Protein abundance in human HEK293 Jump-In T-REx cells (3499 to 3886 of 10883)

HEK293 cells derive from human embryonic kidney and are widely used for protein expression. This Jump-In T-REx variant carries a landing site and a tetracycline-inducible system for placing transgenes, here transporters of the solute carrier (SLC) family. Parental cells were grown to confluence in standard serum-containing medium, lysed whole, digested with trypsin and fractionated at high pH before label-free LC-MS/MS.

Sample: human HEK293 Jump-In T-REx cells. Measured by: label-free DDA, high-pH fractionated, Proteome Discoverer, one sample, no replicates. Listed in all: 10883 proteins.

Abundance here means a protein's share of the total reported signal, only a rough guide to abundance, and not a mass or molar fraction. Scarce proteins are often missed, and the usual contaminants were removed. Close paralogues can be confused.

| gene name | accession | protein name | amount (ppm) |
| --- | --- | --- | --- |
| BLTP3B | A0JNW5 | Bridge-like lipid transfer protein family member 3B | 37 |
| CXXC1 | Q9P0U4 | CXXC-type zinc finger protein 1 | 37 |
| MFF | Q9GZY8 | Mitochondrial fission factor | 37 |
| OAS3 | Q9Y6K5 | 2'-5'-oligoadenylate synthase 3 | 37 |
| HIRIP3 | Q9BW71 | HIRA-interacting protein 3 | 37 |
| CEP192 | Q8TEP8 | Centrosomal protein of 192 kDa | 37 |
| DDHD1 | Q8NEL9 | Phospholipase DDHD1 | 37 |
| PPIG | Q13427 | Peptidyl-prolyl cis-trans isomerase G | 37 |
| AURKA | O14965 | Aurora kinase A | 37 |
| SMYD2 | Q9NRG4 | N-lysine methyltransferase SMYD2 | 37 |
| CHCHD4 | Q8N4Q1 | Mitochondrial intermembrane space import and assembly protein 40 | 37 |
| SDCBP | O00560 | Syntenin-1 | 37 |
| LIMK2 | P53671 | LIM domain kinase 2 | 37 |
| FOXK2 | Q01167 | Forkhead box protein K2 | 37 |
| RALGAPB | Q86X10 | Ral GTPase-activating protein subunit beta | 37 |
| MSI2 | Q96DH6 | RNA-binding protein Musashi homolog 2 | 37 |
| COG3 | Q96JB2 | Conserved oligomeric Golgi complex subunit 3 | 37 |
| LMX1B | O60663 | LIM homeobox transcription factor 1-beta | 37 |
| ZNF711 | Q9Y462 | Zinc finger protein 711 | 37 |
| MRPS11 | P82912 | Small ribosomal subunit protein uS11m | 37 |
| PHC2 | Q8IXK0 | Polyhomeotic-like protein 2 | 37 |
| ZBTB11 | O95625 | Zinc finger and BTB domain-containing protein 11 | 36 |
| DUS2 | Q9NX74 | tRNA-dihydrouridine(20) synthase [NAD(P)+]-like | 36 |
| PEF1 | Q9UBV8 | Peflin | 36 |
| NEK7 | Q8TDX7 | Serine/threonine-protein kinase Nek7 | 36 |
| UCK2 | Q9BZX2 | Uridine-cytidine kinase 2 | 36 |
| ARMC8 | Q8IUR7 | Armadillo repeat-containing protein 8 | 36 |
| TSC1 | Q92574 | Hamartin | 36 |
| CCDC186 | Q7Z3E2 | Coiled-coil domain-containing protein 186 | 36 |
| HGH1 | Q9BTY7 | Protein HGH1 homolog | 36 |
| HAUS3 | Q68CZ6 | HAUS augmin-like complex subunit 3 | 36 |
| SNX17 | Q15036 | Sorting nexin-17 | 36 |
| RNF114 | Q9Y508 | E3 ubiquitin-protein ligase RNF114 | 36 |
| FBXL18 | Q96ME1 | F-box/LRR-repeat protein 18 | 36 |
| LYPLAL1 | Q5VWZ2 | Lysophospholipase-like protein 1 | 36 |
| LXN | Q9BS40 | Latexin | 36 |
| QDPR | P09417 | Dihydropteridine reductase | 36 |
| TNRC6B | Q9UPQ9 | Trinucleotide repeat-containing gene 6B protein | 36 |
| RMDN3 | Q96TC7 | Regulator of microtubule dynamics protein 3 | 36 |
| ERI1 | Q8IV48 | 3'-5' exoribonuclease 1 | 36 |
| COL11A1 | P12107 | Collagen alpha-1(XI) chain | 36 |
| LRCH2 | Q5VUJ6 | Leucine-rich repeat and calponin homology domain-containing protein 2 | 36 |
| LSM12 | Q3MHD2 | Protein LSM12 | 36 |
| PTPRK | Q15262 | Receptor-type tyrosine-protein phosphatase kappa | 36 |
| AASDHPPT | Q9NRN7 | L-aminoadipate-semialdehyde dehydrogenase-phosphopantetheinyl transferase | 36 |
| SOS1 | Q07889 | Son of sevenless homolog 1 | 36 |
| MAP2K4 | P45985 | Dual specificity mitogen-activated protein kinase kinase 4 | 36 |
| ZC3H7B | Q9UGR2 | Zinc finger CCCH domain-containing protein 7B | 36 |
| KDM6A | O15550 | Lysine-specific demethylase 6A | 36 |
| NFRKB | Q6P4R8 | Nuclear factor related to kappa-B-binding protein | 36 |
| RPS27L | Q71UM5 | Ribosomal protein eS27-like | 36 |
| EFNB1 | P98172 | Ephrin-B1 | 36 |
| GCC1 | Q96CN9 | GRIP and coiled-coil domain-containing protein 1 | 36 |
| ECHDC3 | Q96DC8 | Enoyl-CoA hydratase domain-containing protein 3, mitochondrial | 36 |
| SYNM | O15061 | Synemin | 36 |
| WARS2 | Q9UGM6 | Tryptophan--tRNA ligase, mitochondrial | 36 |
| RAB34 | Q9BZG1 | Ras-related protein Rab-34 | 36 |
| ACSF3 | Q4G176 | Malonate--CoA ligase ACSF3, mitochondrial | 36 |
| UBAC1 | Q9BSL1 | Ubiquitin-associated domain-containing protein 1 | 36 |
| MASTL | Q96GX5 | Serine/threonine-protein kinase greatwall | 36 |
| KAT7 | O95251 | Histone acetyltransferase KAT7 | 36 |
| POLD3 | Q15054 | DNA polymerase delta subunit 3 | 36 |
| PLCG2 | P16885 | 1-phosphatidylinositol 4,5-bisphosphate phosphodiesterase gamma-2 | 36 |
| CDC6 | Q99741 | Cell division control protein 6 homolog | 36 |
| HSD17B11 | Q8NBQ5 | Estradiol 17-beta-dehydrogenase 11 | 36 |
| AIF1L | Q9BQI0 | Allograft inflammatory factor 1-like | 36 |
| ERAP1 | Q9NZ08 | Endoplasmic reticulum aminopeptidase 1 | 36 |
| OGFR | Q9NZT2 | Opioid growth factor receptor | 36 |
| OTUD4 | Q01804 | OTU domain-containing protein 4 | 36 |
| MBD2 | Q9UBB5 | Methyl-CpG-binding domain protein 2 | 36 |
| ISY1 | Q9ULR0 | Pre-mRNA-splicing factor ISY1 homolog | 36 |
| STX18 | Q9P2W9 | Syntaxin-18 | 36 |
| GOSR1 | O95249 | Golgi SNAP receptor complex member 1 | 36 |
| FARP1 | Q9Y4F1 | FERM, ARHGEF and pleckstrin domain-containing protein 1 | 36 |
| INCENP | Q9NQS7 | Inner centromere protein | 36 |
| TAF1 | P21675 | Transcription initiation factor TFIID subunit 1 | 36 |
| RASAL2 | Q9UJF2 | Ras GTPase-activating protein nGAP | 36 |
| APIP | Q96GX9 | Methylthioribulose-1-phosphate dehydratase | 35 |
| ASRGL1 | Q7L266 | Isoaspartyl peptidase/L-asparaginase | 35 |
| ACAD11 | Q709F0 | Acyl-CoA dehydrogenase family member 11 | 35 |
| P3H3 | Q8IVL6 | Prolyl 3-hydroxylase 3 | 35 |
| SRA1 | Q9HD15 | Steroid receptor RNA activator 1 | 35 |
| TAPBP | O15533 | Tapasin | 35 |
| KNSTRN | Q9Y448 | Small kinetochore-associated protein | 35 |
| ZNF346 | Q9UL40 | Zinc finger protein 346 | 35 |
| SURF4 | O15260 | Surfeit locus protein 4 | 35 |
| RNF2 | Q99496 | E3 ubiquitin-protein ligase RING2 | 35 |
| PHKA2 | P46019 | Phosphorylase b kinase regulatory subunit alpha, liver isoform | 35 |
| CASP6 | P55212 | Caspase-6 | 35 |
| TMEM65 | Q6PI78 | Transmembrane protein 65 | 35 |
| CCNB1 | P14635 | G2/mitotic-specific cyclin-B1 | 35 |
| ARHGAP8 | P85298 | Rho GTPase-activating protein 8 | 35 |
| CIZ1 | Q9ULV3 | Cip1-interacting zinc finger protein | 35 |
| NDUFB7 | P17568 | NADH dehydrogenase [ubiquinone] 1 beta subcomplex subunit 7 | 35 |
| NENF | Q9UMX5 | Neudesin | 35 |
| ABHD16A | O95870 | Phosphatidylserine lipase ABHD16A | 35 |
| NAXD | Q8IW45 | ATP-dependent (S)-NAD(P)H-hydrate dehydratase | 35 |
| TM9SF1 | O15321 | Transmembrane 9 superfamily member 1 | 35 |
| C11orf98 | E9PRG8 | Uncharacterized protein C11orf98 | 35 |
| EMC7 | Q9NPA0 | Endoplasmic reticulum membrane protein complex subunit 7 | 35 |
| JMJD1C | Q15652 | Probable JmjC domain-containing histone demethylation protein 2C | 35 |
| KHDRBS3 | O75525 | KH domain-containing, RNA-binding, signal transduction-associated protein 3 | 35 |
| HINT2 | Q9BX68 | Adenosine 5'-monophosphoramidase HINT2 | 35 |
| RMDN1 | Q96DB5 | Regulator of microtubule dynamics protein 1 | 35 |
| ERI3 | O43414 | ERI1 exoribonuclease 3 | 35 |
| UBA5 | Q9GZZ9 | Ubiquitin-like modifier-activating enzyme 5 | 35 |
| RIOX2 | Q8IUF8 | Ribosomal oxygenase 2 | 35 |
| ARHGEF16 | Q5VV41 | Rho guanine nucleotide exchange factor 16 | 35 |
| NBEAL2 | Q6ZNJ1 | Neurobeachin-like protein 2 | 35 |
| POLR1E | Q9GZS1 | DNA-directed RNA polymerase I subunit RPA49 | 35 |
| SPIN1 | Q9Y657 | Spindlin-1 | 35 |
| QRSL1 | Q9H0R6 | Glutamyl-tRNA(Gln) amidotransferase subunit A, mitochondrial | 35 |
| MCU | Q8NE86 | Calcium uniporter protein, mitochondrial | 35 |
| TMEM30A | Q9NV96 | Cell cycle control protein 50A | 35 |
| OSTC | Q9NRP0 | Oligosaccharyltransferase complex subunit OSTC | 35 |
| KIF3A | Q9Y496 | Kinesin-like protein KIF3A | 35 |
| SH3KBP1 | Q96B97 | SH3 domain-containing kinase-binding protein 1 | 35 |
| CDCA2 | Q69YH5 | Cell division cycle-associated protein 2 | 35 |
| MSTO1 | Q9BUK6 | Protein misato homolog 1 | 35 |
| DPH5 | Q9H2P9 | Diphthine methyl ester synthase | 35 |
| ZNF292 | O60281 | Zinc finger protein 292 | 35 |
| PPP6R1 | Q9UPN7 | Serine/threonine-protein phosphatase 6 regulatory subunit 1 | 35 |
| APPL2 | Q8NEU8 | DCC-interacting protein 13-beta | 35 |
| PRKCA | P17252 | Protein kinase C alpha type | 35 |
| FRA10AC1 | Q70Z53 | Protein FRA10AC1 | 35 |
| REL | Q04864 | Proto-oncogene c-Rel | 35 |
| NAV1 | Q8NEY1 | Neuron navigator 1 | 35 |
| CDH2 | P19022 | Cadherin-2 | 35 |
| PNKP | Q96T60 | Bifunctional polynucleotide phosphatase/kinase | 35 |
| COQ5 | Q5HYK3 | 2-methoxy-6-polyprenyl-1,4-benzoquinol methylase, mitochondrial | 34 |
| ARPP19 | P56211 | cAMP-regulated phosphoprotein 19 | 34 |
| NUDT12 | Q9BQG2 | NAD-capped RNA hydrolase NUDT12 | 34 |
| MRPL1 | Q9BYD6 | Large ribosomal subunit protein uL1m | 34 |
| SLU7 | O95391 | Pre-mRNA-splicing factor SLU7 | 34 |
| CCDC88C | Q9P219 | Protein Daple | 34 |
| MBLAC2 | Q68D91 | Acyl-coenzyme A thioesterase MBLAC2 | 34 |
| PACS1 | Q6VY07 | Phosphofurin acidic cluster sorting protein 1 | 34 |
| SUMO2 | P61956 | Small ubiquitin-related modifier 2 | 34 |
| ITSN2 | Q9NZM3 | Intersectin-2 | 34 |
| RGPD2 | P0DJD1 | RANBP2-like and GRIP domain-containing protein 2 | 34 |
| GOLGA1 | Q92805 | Golgin subfamily A member 1 | 34 |
| PLP2 | Q04941 | Proteolipid protein 2 | 34 |
| MINK1 | Q8N4C8 | Misshapen-like kinase 1 | 34 |
| IFT74 | Q96LB3 | Intraflagellar transport protein 74 homolog | 34 |
| GRAMD1A | Q96CP6 | Protein Aster-A | 34 |
| GABARAP | O95166 | Gamma-aminobutyric acid receptor-associated protein | 34 |
| FCHO2 | Q0JRZ9 | F-BAR domain only protein 2 | 34 |
| SF3B5 | Q9BWJ5 | Splicing factor 3B subunit 5 | 34 |
| MSI1 | O43347 | RNA-binding protein Musashi homolog 1 | 34 |
| NADSYN1 | Q6IA69 | Glutamine-dependent NAD(+) synthetase | 34 |
| ULK3 | Q6PHR2 | Serine/threonine-protein kinase ULK3 | 34 |
| NOTCH2 | Q04721 | Neurogenic locus notch homolog protein 2 | 34 |
| NCKIPSD | Q9NZQ3 | NCK-interacting protein with SH3 domain | 34 |
| MTCL2 | O94964 | Microtubule cross-linking factor 2 | 34 |
| NSD3 | Q9BZ95 | Histone-lysine N-methyltransferase NSD3 | 34 |
| SCAMP2 | O15127 | Secretory carrier-associated membrane protein 2 | 34 |
| F11R | Q9Y624 | Junctional adhesion molecule A | 34 |
| CCDC12 | Q8WUD4 | Coiled-coil domain-containing protein 12 | 34 |
| MOB4 | Q9Y3A3 | MOB-like protein phocein | 34 |
| ATG2A | Q2TAZ0 | Autophagy-related protein 2 homolog A | 34 |
| PPP1R14B | Q96C90 | Protein phosphatase 1 regulatory subunit 14B | 34 |
| BANF1 | O75531 | Barrier-to-autointegration factor | 34 |
| ACYP1 | P07311 | Acylphosphatase-1 | 34 |
| SCARB1 | Q8WTV0 | Scavenger receptor class B member 1 | 34 |
| AP1G2 | O75843 | AP-1 complex subunit gamma-like 2 | 34 |
| PAM16 | Q9Y3D7 | Mitochondrial import inner membrane translocase subunit TIM16 | 34 |
| RAPGEF6 | Q8TEU7 | Rap guanine nucleotide exchange factor 6 | 34 |
| HMOX1 | P09601 | Heme oxygenase 1 | 34 |
| EEF2K | O00418 | Eukaryotic elongation factor 2 kinase | 34 |
| TANGO6 | Q9C0B7 | Transport and Golgi organization protein 6 homolog | 34 |
| CISD2 | Q8N5K1 | CDGSH iron-sulfur domain-containing protein 2 | 34 |
| EML2 | O95834 | Echinoderm microtubule-associated protein-like 2 | 34 |
| ZFYVE26 | Q68DK2 | Zinc finger FYVE domain-containing protein 26 | 34 |
| CISD1 | Q9NZ45 | CDGSH iron-sulfur domain-containing protein 1 | 34 |
| TTC13 | Q8NBP0 | Tetratricopeptide repeat protein 13 | 34 |
| FNBP4 | Q8N3X1 | Formin-binding protein 4 | 34 |
| RABGGTB | P53611 | Geranylgeranyl transferase type-2 subunit beta | 34 |
| AK6 | Q9Y3D8 | Adenylate kinase isoenzyme 6 | 34 |
| CPT1A | P50416 | Carnitine O-palmitoyltransferase 1, liver isoform | 34 |
| FKBP2 | P26885 | Peptidyl-prolyl cis-trans isomerase FKBP2 | 34 |
| TRIP10 | Q15642 | Cdc42-interacting protein 4 | 33 |
| CSNK1E | P49674 | Casein kinase I isoform epsilon | 33 |
| CLSPN | Q9HAW4 | Claspin | 33 |
| ALMS1 | Q8TCU4 | Centrosome-associated protein ALMS1 | 33 |
| ARFGEF3 | Q5TH69 | Brefeldin A-inhibited guanine nucleotide-exchange protein 3 | 33 |
| WDR7 | Q9Y4E6 | WD repeat-containing protein 7 | 33 |
| ARAP1 | Q96P48 | Arf-GAP with Rho-GAP domain, ANK repeat and PH domain-containing protein 1 | 33 |
| EFHD1 | Q9BUP0 | EF-hand domain-containing protein D1 | 33 |
| MRPS33 | Q9Y291 | Small ribosomal subunit protein mS33 | 33 |
| ACSS2 | Q9NR19 | Acetyl-coenzyme A synthetase, cytoplasmic | 33 |
| CHTF18 | Q8WVB6 | Chromosome transmission fidelity protein 18 homolog | 33 |
| LNPEP | Q9UIQ6 | Leucyl-cystinyl aminopeptidase | 33 |
| PRKAG1 | P54619 | 5'-AMP-activated protein kinase subunit gamma-1 | 33 |
| STK38 | Q15208 | Serine/threonine-protein kinase 38 | 33 |
| CHEK1 | O14757 | Serine/threonine-protein kinase Chk1 | 33 |
| WWP2 | O00308 | NEDD4-like E3 ubiquitin-protein ligase WWP2 | 33 |
| FAM3A | P98173 | Protein FAM3A | 33 |
| MTERF4 | Q7Z6M4 | Transcription termination factor 4, mitochondrial | 33 |
| NUDCD1 | Q96RS6 | NudC domain-containing protein 1 | 33 |
| SAP130 | Q9H0E3 | Histone deacetylase complex subunit SAP130 | 33 |
| ZNF576 | Q9H609 | Zinc finger protein 576 | 33 |
| AGAP3 | Q96P47 | Arf-GAP with GTPase, ANK repeat and PH domain-containing protein 3 | 33 |
| HDHD2 | Q9H0R4 | Haloacid dehalogenase-like hydrolase domain-containing protein 2 | 33 |
| ATG14 | Q6ZNE5 | Beclin 1-associated autophagy-related key regulator | 33 |
| LYRM7 | Q5U5X0 | Complex III assembly factor LYRM7 | 33 |
| HIKESHI | Q53FT3 | Protein Hikeshi | 33 |
| ABCC1 | P33527 | Multidrug resistance-associated protein 1 | 33 |
| GATB | O75879 | Glutamyl-tRNA(Gln) amidotransferase subunit B, mitochondrial | 33 |
| SETD2 | Q9BYW2 | Histone-lysine N-methyltransferase SETD2 | 33 |
| PTPN9 | P43378 | Tyrosine-protein phosphatase non-receptor type 9 | 33 |
| ITPK1 | Q13572 | Inositol-tetrakisphosphate 1-kinase | 33 |
| XPC | Q01831 | DNA repair protein complementing XP-C cells | 33 |
| UNK | Q9C0B0 | RING finger protein unkempt homolog | 33 |
| CMSS1 | Q9BQ75 | Protein CMSS1 | 33 |
| PPIE | Q9UNP9 | Peptidyl-prolyl cis-trans isomerase E | 33 |
| RNF31 | Q96EP0 | E3 ubiquitin-protein ligase RNF31 | 33 |
| UBQLN2 | Q9UHD9 | Ubiquilin-2 | 33 |
| SNF8 | Q96H20 | Vacuolar-sorting protein SNF8 | 33 |
| BORCS5 | Q969J3 | BLOC-1-related complex subunit 5 | 33 |
| FBXO30 | Q8TB52 | F-box only protein 30 | 33 |
| GSTCD | Q8NEC7 | Glutathione S-transferase C-terminal domain-containing protein | 33 |
| AP3M2 | P53677 | AP-3 complex subunit mu-2 | 33 |
| GIT2 | Q14161 | ARF GTPase-activating protein GIT2 | 33 |
| OVCA2 | Q8WZ82 | Esterase OVCA2 | 33 |
| HMGN1 | P05114 | Non-histone chromosomal protein HMG-14 | 33 |
| GUF1 | Q8N442 | Translation factor GUF1, mitochondrial | 33 |
| CAMSAP2 | Q08AD1 | Calmodulin-regulated spectrin-associated protein 2 | 33 |
| MEAK7 | Q6P9B6 | MTOR-associated protein MEAK7 | 33 |
| PDPK1 | O15530 | 3-phosphoinositide-dependent protein kinase 1 | 33 |
| POLR3E | Q9NVU0 | DNA-directed RNA polymerase III subunit RPC5 | 33 |
| ACTR1B | P42025 | Beta-centractin | 33 |
| PRR12 | Q9ULL5 | Proline-rich protein 12 | 33 |
| NUP42 | O15504 | Nucleoporin NUP42 | 33 |
| TLN2 | Q9Y4G6 | Talin-2 | 33 |
| CD9 | P21926 | CD9 antigen | 33 |
| PMM2 | O15305 | Phosphomannomutase 2 | 33 |
| MTMR6 | Q9Y217 | Phosphatidylinositol-3,5-bisphosphate 3-phosphatase MTMR6 | 33 |
| SAMD1 | Q6SPF0 | Sterile alpha motif domain-containing protein 1 | 33 |
| MED23 | Q9ULK4 | Mediator of RNA polymerase II transcription subunit 23 | 33 |
| SHOC2 | Q9UQ13 | Leucine-rich repeat protein SHOC-2 | 33 |
| MTA3 | Q9BTC8 | Metastasis-associated protein MTA3 | 32 |
| SMAP2 | Q8WU79 | Stromal membrane-associated protein 2 | 32 |
| GLRX5 | Q86SX6 | Glutaredoxin-related protein 5, mitochondrial | 32 |
| WDR45B | Q5MNZ6 | WD repeat domain phosphoinositide-interacting protein 3 | 32 |
| PRKD2 | Q9BZL6 | Serine/threonine-protein kinase D2 | 32 |
| ARHGEF7 | Q14155 | Rho guanine nucleotide exchange factor 7 | 32 |
| OCIAD2 | Q56VL3 | OCIA domain-containing protein 2 | 32 |
| POLE2 | P56282 | DNA polymerase epsilon subunit 2 | 32 |
| NCOA1 | Q15788 | Nuclear receptor coactivator 1 | 32 |
| HMGCR | P04035 | 3-hydroxy-3-methylglutaryl-coenzyme A reductase | 32 |
| HMGN5 | P82970 | High mobility group nucleosome-binding domain-containing protein 5 | 32 |
| MRPS18A | Q9NVS2 | Large ribosomal subunit protein mL66 | 32 |
| RNASEH2C | Q8TDP1 | Ribonuclease H2 subunit C | 32 |
| MEN1 | O00255 | Menin | 32 |
| CRYBG3 | Q68DQ2 | Very large A-kinase anchor protein | 32 |
| KDM1B | Q8NB78 | Lysine-specific histone demethylase 2 | 32 |
| ZHX2 | Q9Y6X8 | Zinc fingers and homeoboxes protein 2 | 32 |
| XRCC4 | Q13426 | DNA repair protein XRCC4 | 32 |
| ITCH | Q96J02 | E3 ubiquitin-protein ligase Itchy homolog | 32 |
| ACAP2 | Q15057 | Arf-GAP with coiled-coil, ANK repeat and PH domain-containing protein 2 | 32 |
| ARAF | P10398 | Serine/threonine-protein kinase A-Raf | 32 |
| VIPAS39 | Q9H9C1 | Spermatogenesis-defective protein 39 homolog | 32 |
| GRK2 | P25098 | Beta-adrenergic receptor kinase 1 | 32 |
| CPQ | Q9Y646 | Carboxypeptidase Q | 32 |
| SCAF1 | Q9H7N4 | Splicing factor, arginine/serine-rich 19 | 32 |
| KANK2 | Q63ZY3 | KN motif and ankyrin repeat domain-containing protein 2 | 32 |
| H1-0 | P07305 | Histone H1.0 | 32 |
| TXNDC12 | O95881 | Thioredoxin domain-containing protein 12 | 32 |
| PARP2 | Q9UGN5 | Poly [ADP-ribose] polymerase 2 | 32 |
| ARPC5 | O15511 | Actin-related protein 2/3 complex subunit 5 | 32 |
| TRAPPC13 | A5PLN9 | Trafficking protein particle complex subunit 13 | 32 |
| LYPLA1 | O75608 | Acyl-protein thioesterase 1 | 32 |
| TERF2 | Q15554 | Telomeric repeat-binding factor 2 | 32 |
| CACTIN | Q8WUQ7 | Splicing factor Cactin | 32 |
| SYNGR2 | O43760 | Synaptogyrin-2 | 32 |
| COG6 | Q9Y2V7 | Conserved oligomeric Golgi complex subunit 6 | 32 |
| ITGA5 | P08648 | Integrin alpha-5 | 32 |
| VAC14 | Q08AM6 | Protein VAC14 homolog | 32 |
| MVB12A | Q96EY5 | Multivesicular body subunit 12A | 32 |
| MAEA | Q7L5Y9 | E3 ubiquitin-protein transferase MAEA | 32 |
| STK4 | Q13043 | Serine/threonine-protein kinase 4 | 32 |
| PPP6R2 | O75170 | Serine/threonine-protein phosphatase 6 regulatory subunit 2 | 32 |
| CHMP1A | Q9HD42 | Charged multivesicular body protein 1a | 32 |
| HAGH | Q16775 | Hydroxyacylglutathione hydrolase, mitochondrial | 32 |
| PIP5K1A | Q99755 | Phosphatidylinositol 4-phosphate 5-kinase type-1 alpha | 32 |
| GFUS | Q13630 | GDP-L-fucose synthase | 32 |
| BSPRY | Q5W0U4 | B box and SPRY domain-containing protein | 32 |
| TOR1A | O14656 | Torsin-1A | 32 |
| TOR1B | O14657 | Torsin-1B | 32 |
| AAR2 | Q9Y312 | Protein AAR2 homolog | 32 |
| C9orf78 | Q9NZ63 | Splicing factor C9orf78 | 32 |
| ABCC4 | O15439 | ATP-binding cassette sub-family C member 4 | 32 |
| PPP3R1 | P63098 | Calcineurin subunit B type 1 | 32 |
| PHLDB2 | Q86SQ0 | Pleckstrin homology-like domain family B member 2 | 32 |
| GFM2 | Q969S9 | Ribosome-releasing factor 2, mitochondrial | 32 |
| PTPRJ | Q12913 | Receptor-type tyrosine-protein phosphatase eta | 32 |
| COX6B1 | P14854 | Cytochrome c oxidase subunit 6B1 | 32 |
| ITPR1 | Q14643 | Inositol 1,4,5-trisphosphate-gated calcium channel ITPR1 | 32 |
| UBE2G2 | P60604 | Ubiquitin-conjugating enzyme E2 G2 | 32 |
| CAMLG | P49069 | Guided entry of tail-anchored proteins factor CAMLG | 32 |
| IRS2 | Q9Y4H2 | Insulin receptor substrate 2 | 32 |
| RHOT1 | Q8IXI2 | Mitochondrial Rho GTPase 1 | 32 |
| BCOR | Q6W2J9 | BCL-6 corepressor | 31 |
| FADS1 | O60427 | Acyl-CoA (8-3)-desaturase | 31 |
| ASF1B | Q9NVP2 | Histone chaperone ASF1B | 31 |
| MANBA | O00462 | Beta-mannosidase | 31 |
| ATP6AP1 | Q15904 | V-type proton ATPase subunit S1 | 31 |
| HSPA13 | P48723 | Heat shock 70 kDa protein 13 | 31 |
| AMFR | Q9UKV5 | E3 ubiquitin-protein ligase AMFR | 31 |
| CRK | P46108 | Adapter molecule crk | 31 |
| DHPS | P49366 | Deoxyhypusine synthase | 31 |
| FKBP11 | Q9NYL4 | Peptidyl-prolyl cis-trans isomerase FKBP11 | 31 |
| DLG5 | Q8TDM6 | Disks large homolog 5 | 31 |
| PI4KB | Q9UBF8 | Phosphatidylinositol 4-kinase beta | 31 |
| RAB24 | Q969Q5 | Ras-related protein Rab-24 | 31 |
| PHF10 | Q8WUB8 | PHD finger protein 10 | 31 |
| PFDN6 | O15212 | Prefoldin subunit 6 | 31 |
| NECTIN2 | Q92692 | Nectin-2 | 31 |
| DNASE2 | O00115 | Deoxyribonuclease-2-alpha | 31 |
| DDX28 | Q9NUL7 | Probable ATP-dependent RNA helicase DDX28 | 31 |
| NME7 | Q9Y5B8 | Nucleoside diphosphate kinase homolog 7 | 31 |
| TRAPPC11 | Q7Z392 | Trafficking protein particle complex subunit 11 | 31 |
| RB1 | P06400 | Retinoblastoma-associated protein | 31 |
| TFB2M | Q9H5Q4 | Dimethyladenosine transferase 2, mitochondrial | 31 |
| MTARC1 | Q5VT66 | Mitochondrial amidoxime-reducing component 1 | 31 |
| MPHOSPH8 | Q99549 | M-phase phosphoprotein 8 | 31 |
| YJU2 | Q9BW85 | Splicing factor YJU2 | 31 |
| RNF126 | Q9BV68 | E3 ubiquitin-protein ligase RNF126 | 31 |
| TCAF1 | Q9Y4C2 | TRPM8 channel-associated factor 1 | 31 |
| ZNFX1 | Q9P2E3 | NFX1-type zinc finger-containing protein 1 | 31 |
| PFN2 | P35080 | Profilin-2 | 31 |
| MND1 | Q9BWT6 | Meiotic nuclear division protein 1 homolog | 31 |
| ATG5 | Q9H1Y0 | Autophagy protein 5 | 31 |
| NEDD1 | Q8NHV4 | Protein NEDD1 | 31 |
| ABHD11 | Q8NFV4 | sn-1-specific diacylglycerol lipase ABHD11 | 31 |
| RALB | P11234 | Ras-related protein Ral-B | 31 |
| ZNHIT6 | Q9NWK9 | Box C/D snoRNA protein 1 | 31 |
| DDB2 | Q92466 | DNA damage-binding protein 2 | 31 |
| CNNM3 | Q8NE01 | Metal transporter CNNM3 | 31 |
| CETN2 | P41208 | Centrin-2 | 31 |
| LMF2 | Q9BU23 | Lipase maturation factor 2 | 31 |
| ZNF830 | Q96NB3 | Zinc finger protein 830 | 31 |
| CYP20A1 | Q6UW02 | Cytochrome P450 20A1 | 31 |
| NDUFA7 | O95182 | NADH dehydrogenase [ubiquinone] 1 alpha subcomplex subunit 7 | 31 |
| TRMT61A | Q96FX7 | tRNA (adenine(58)-N(1))-methyltransferase catalytic subunit TRMT61A | 31 |
| RBCK1 | Q9BYM8 | RanBP-type and C3HC4-type zinc finger-containing protein 1 | 31 |
| KCTD5 | Q9NXV2 | BTB/POZ domain-containing protein KCTD5 | 31 |
| RDH14 | Q9HBH5 | Retinol dehydrogenase 14 | 31 |
| ARG2 | P78540 | Arginase-2, mitochondrial | 31 |
| GPR107 | Q5VW38 | Protein GPR107 | 31 |
| CNOT4 | O95628 | CCR4-NOT transcription complex subunit 4 | 31 |
| CAMK4 | Q16566 | Calcium/calmodulin-dependent protein kinase type IV | 31 |
| UBE2V2 | Q15819 | Ubiquitin-conjugating enzyme E2 variant 2 | 31 |
| ARHGEF11 | O15085 | Rho guanine nucleotide exchange factor 11 | 31 |
| ASPM | Q8IZT6 | Abnormal spindle-like microcephaly-associated protein | 31 |
| GGA2 | Q9UJY4 | ADP-ribosylation factor-binding protein GGA2 | 31 |
| FXN | Q16595 | Frataxin, mitochondrial | 31 |
| KAT8 | Q9H7Z6 | Histone acetyltransferase KAT8 | 31 |
| ATP6V1F | Q16864 | V-type proton ATPase subunit F | 31 |
| KANK4 | Q5T7N3 | KN motif and ankyrin repeat domain-containing protein 4 | 31 |
| WIPF2 | Q8TF74 | WAS/WASL-interacting protein family member 2 | 31 |
| SUPT4H1 | P63272 | Transcription elongation factor SPT4 | 31 |
| SLC25A19 | Q9HC21 | Mitochondrial thiamine pyrophosphate carrier | 31 |
| SKI | P12755 | Ski oncogene | 31 |
| CDK7 | P50613 | Cyclin-dependent kinase 7 | 31 |
| GTSE1 | Q9NYZ3 | G2 and S phase-expressed protein 1 | 31 |
| NDUFAB1 | O14561 | Acyl carrier protein, mitochondrial | 31 |
| EIPR1 | Q53HC9 | EARP and GARP complex-interacting protein 1 | 30 |
| EPM2AIP1 | Q7L775 | EPM2A-interacting protein 1 | 30 |
| YEATS4 | O95619 | YEATS domain-containing protein 4 | 30 |
| ODR4 | Q5SWX8 | Protein odr-4 homolog | 30 |
| SNX30 | Q5VWJ9 | Sorting nexin-30 | 30 |
| TBC1D8B | Q0IIM8 | TBC1 domain family member 8B | 30 |
| TP53I3 | Q53FA7 | Quinone oxidoreductase PIG3 | 30 |
| PRPF18 | Q99633 | Pre-mRNA-splicing factor 18 | 30 |
| CUX1 | P39880 | Homeobox protein cut-like 1 | 30 |
| GRN | P28799 | Progranulin | 30 |
| POLR3D | P05423 | DNA-directed RNA polymerase III subunit RPC4 | 30 |
| NR3C1 | P04150 | Glucocorticoid receptor | 30 |
| C2CD5 | Q86YS7 | C2 domain-containing protein 5 | 30 |
| TXNDC11 | Q6PKC3 | Thioredoxin domain-containing protein 11 | 30 |
| NDUFAF1 | Q9Y375 | Complex I intermediate-associated protein 30, mitochondrial | 30 |
| MTMR12 | Q9C0I1 | Myotubularin-related protein 12 | 30 |
| DDX59 | Q5T1V6 | Probable ATP-dependent RNA helicase DDX59 | 30 |
| SP3 | Q02447 | Transcription factor Sp3 | 30 |
| PNPLA6 | Q8IY17 | Patatin-like phospholipase domain-containing protein 6 | 30 |
| KDSR | Q06136 | 3-ketodihydrosphingosine reductase | 30 |
| MRPS16 | Q9Y3D3 | Small ribosomal subunit protein bS16m | 30 |